Title: ZMO0511 – Uncharacterized acyl-CoA thioester hydrolase ZMO0511 in Zymomonas mobilis [O66120]

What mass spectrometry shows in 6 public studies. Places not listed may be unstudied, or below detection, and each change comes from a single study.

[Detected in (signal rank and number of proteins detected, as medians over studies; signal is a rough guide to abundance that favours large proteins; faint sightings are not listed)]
- cultured cells	#550 of 1500 (6 studies, 480 to 870)

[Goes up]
- 25% hydrolysate vs minimal medium, in Zymomonas mobilis ZM4 cultures grown anaerobically: 1.5-fold (n=3)
- 50% hydrolysate vs minimal medium, in Zymomonas mobilis ZM4 cultures grown anaerobically: 1.7-fold (n=3)
- 100% hydrolysate vs minimal medium, in Zymomonas mobilis ZM4 cultures grown anaerobically: 1.7-fold (n=3)
- 0.15 M isobutanol vs untreated minimal medium, in Zymomonas mobilis ZM4 cultures grown anaerobically: 2.4-fold (n=4)